Title: Krueppel-like factor 4 (Klf4), Mus musculus [Q60793]

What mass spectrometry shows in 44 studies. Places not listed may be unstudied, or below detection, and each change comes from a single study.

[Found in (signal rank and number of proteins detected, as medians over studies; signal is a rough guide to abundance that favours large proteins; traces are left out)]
  paw skin; rank 1100 of 6900 (2 studies, 310 to 1900)
  colon epithelium (Mus musculus with Citrobacter rodentium); rank 2300 of 6300 (1 study)
  pluripotent stem cells; rank 2700 of 7000 (1 study)
  colon epithelial cells; rank 3000 of 7300 (2 studies, 2600 to 3500)
  intestinal crypts; rank 2400 of 4100 (1 study)
  CGR8 cells; rank 2900 of 6000 (1 study)
  bone marrow monocytes; rank 2600 of 4100 (1 study)
  embryonic stem cells; rank 3300 of 6400 (10 studies, middle half 3200 to 4200)
  bone marrow inflammatory monocytes; rank 3500 of 6700 (1 study)
  intestinal epithelial cells; rank 4200 of 7300 (1 study)
  pancreatic cancer cells; rank 4900 of 7100 (1 study)
  CD8+ T cells; rank 5100 of 7700 (1 study)
  colon; rank 5600 of 8800 (3 studies, 1500 to 5900)
  hepatoma cells; rank 5600 of 8600 (1 study)

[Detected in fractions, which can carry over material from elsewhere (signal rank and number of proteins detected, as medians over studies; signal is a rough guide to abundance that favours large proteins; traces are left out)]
  embryonic stem cells, nuclear extract; rank 780 of 3800 (1 study)
  embryonic stem cells, chromatin; rank 1100 of 7900 (1 study)
  pluripotent stem cells, chromatin; rank 1100 of 5600 (1 study)

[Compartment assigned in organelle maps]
  nuclear chromatin; E14TG2a cells
  chromatin; E14TG2a cells

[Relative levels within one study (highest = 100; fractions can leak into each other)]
  paw skin 100

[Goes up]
  Myc knockout vs control [splenic follicular B cells from mice, sorted and activated in culture with anti-IgM and IL-4 for 24 h]: 2.3× (n=3)
  CYLD-deficient vs wild-type, day 4 of reprogramming [mouse embryonic fibroblasts and early iPSC colonies during reprogramming with Yamanaka factors]: 2.4× (n=3)
  day 3 vs day 0 of reprogramming, wild-type [mouse embryonic fibroblasts and early iPSC colonies during reprogramming with Yamanaka factors]: 26× (n=3)
  day 3 vs day 0 of reprogramming, CYLD-deficient [mouse embryonic fibroblasts and early iPSC colonies during reprogramming with Yamanaka factors]: 17× (n=3)
  2i + LIF medium vs serum + LIF medium [chromatin purified by SPACE from 46C mouse embryonic stem cells]: 2.3× (n=2)
  Elp3 knockout vs control, both DMSO [mouse EPP2 pancreatic cancer cells with doxycycline-induced Cas9]: 1.6× (n=5)
  Ctu1 knockout vs control, both with 50 nM rapamycin [mouse EPP2 pancreatic cancer cells with doxycycline-induced Cas9]: 1.9× (n=5)
  Elp3 knockout vs control, both with 50 nM rapamycin [mouse EPP2 pancreatic cancer cells with doxycycline-induced Cas9]: 1.9× (n=5)
  50 nM rapamycin (40 h) vs DMSO in Ctu1 knockout cells [mouse EPP2 pancreatic cancer cells with doxycycline-induced Cas9]: 1.6× (n=5)
  osmotic stress (sucrose 450 mosm/L, 24 h) vs control medium, both mock transfected [mouse embryonic fibroblast (MEF) cells]: 2.3× (n=5)

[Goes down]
  DSS colitis day 10 vs healthy [decellularized extracellular matrix of colon from mice]: 3.3× (n=5)
  48 h of epiblast-like cell induction vs untreated [mouse embryonic stem cells (E14TG2a) differentiated towards epiblast-like cells]: quantified only in 0 min (n=4)
  72 h of epiblast-like cell induction vs untreated [mouse embryonic stem cells (E14TG2a) differentiated towards epiblast-like cells]: quantified only in 0 min (n=4)
  XO vs XX wild type [female 1.8 XX mouse embryonic stem cells]: 2× (n=6)
  4 weeks vs 1 week of age [spleen of C57BL/6J mice]: 2.2× (n=10)

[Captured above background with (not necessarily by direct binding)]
  Klf2 pull-down vs control pull-down [nuclear extracts of mouse embryonic stem cells incubated with beads]: 3× (n=2, technical repeats)
  CBX7-TAF3 dual reader-BASU pull-down vs nuclear BASU alone [streptavidin pull-downs of nuclear lysates from mouse embryonic stem cells expressing BASU-tagged constructs]: 2.6× (n=4)
  TAF3 reader-BASU pull-down vs nuclear BASU alone [streptavidin pull-downs of nuclear lysates from mouse embryonic stem cells expressing BASU-tagged constructs]: 4× (n=4)
  biotin-labelled p300 proximity pull-down vs no-biotin control [streptavidin pull-downs from mouse embryonic stem cells expressing a p300 proximity-labelling fusion]: quantified only in Plus biotin (n=6)
  BRD2 (anti-mAID) pull-down vs IgG control [anti-mAID pull-downs from nuclear extracts of mouse embryonic stem cells with endogenous BRD2-mAID-V5]: 2.7× (n=3)

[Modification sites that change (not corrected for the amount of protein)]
  S251 phosphorylation (Q60793): HBSS starvation (1 h) vs fed DMEM, in ULK1-re-expressing cells [ULK1/ULK2 double knockout mouse embryonic fibroblasts]: 1.5× lower (n=5)
  S251 phosphorylation (Q60793): 24 h of epiblast-like cell induction vs untreated [mouse embryonic stem cells (E14TG2a) differentiated towards epiblast-like cells]: 14× lower (n=4)
  S251 phosphorylation (Q60793): 72 h of epiblast-like cell induction vs untreated [mouse embryonic stem cells (E14TG2a) differentiated towards epiblast-like cells]: 7.2× lower (n=4)
  S251 phosphorylation (UID36214): 0.1 Gy X-rays vs unirradiated, 0.5 h after irradiation [mouse IB10 embryonic stem cells]: 1.7× lower (n=6)
  S255 phosphorylation (Q60793): chronic insulin vs untreated, both insulin-stimulated [mouse 3T3-L1 adipocytes differentiated in culture]: 4.5× higher (n=4)
  T320 phosphorylation (Q60793): HBSS starvation (1 h) vs fed DMEM, in ULK1-re-expressing cells [ULK1/ULK2 double knockout mouse embryonic fibroblasts]: 1.6× lower (n=5)